## Drosophila melanogaster RpL38 – Large ribosomal subunit protein eL38 [Q9W5N2]

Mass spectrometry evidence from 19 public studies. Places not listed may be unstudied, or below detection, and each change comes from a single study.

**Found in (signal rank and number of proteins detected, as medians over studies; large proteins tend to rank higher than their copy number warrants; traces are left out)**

- prepupa — rank 600 of 6900 (1 study)
- male accessory gland — rank 310 of 1500 (1 study)
- S2 cells — rank 360 of 1400 (1 study)
- S2 cells (Drosophila melanogaster with Cricket paralysis virus) — rank 400 of 1400 (1 study)
- testis — rank 870 of 5700 (1 study)
- whole body — rank 660 of 3100 (3 studies, 420 to 1100)
- midgut — rank 650 of 2400 (1 study)
- flight muscle — rank 660 of 2200 (1 study)
- S2R+ cells — rank 1000 of 4200 (1 study)
- head — rank 1100 of 4600 (4 studies, 360 to 2300)
- female reproductive tract — rank 730 of 1700 (1 study)

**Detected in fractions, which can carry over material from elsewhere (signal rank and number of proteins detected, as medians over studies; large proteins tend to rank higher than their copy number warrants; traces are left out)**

- L2-4 cells, final pellet — rank 39 of 3300 (1 study)
- embryo, nucleus — rank 87 of 3600 (1 study)
- L2-4 cells, cytoplasm — rank 92 of 3300 (1 study)
- L2-4 cells, membranes — rank 110 of 3900 (1 study)
- L2-4 cells, soluble nuclear extract — rank 170 of 3800 (1 study)
- L2-4 cells, chromatin — rank 170 of 3400 (1 study)
- S2 cells, lipid droplets — rank 310 of 4100 (1 study)
- embryo, nuclear matrix — rank 210 of 1300 (1 study)

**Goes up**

- salm knockdown vs wild type — indirect flight muscles of adult Drosophila melanogaster — 1.8× (n=2)

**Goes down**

- P. entomophila infection (6 h) vs uninfected — dissected guts of adult male Drosophila melanogaster — 1.6× (n=5)
- P. entomophila infection (16 h) vs uninfected — dissected guts of adult male Drosophila melanogaster — 1.7× (n=5)
- P. entomophila infection (16 h) vs uninfected — dissected guts of adult female Drosophila melanogaster — 1.7× (n=5)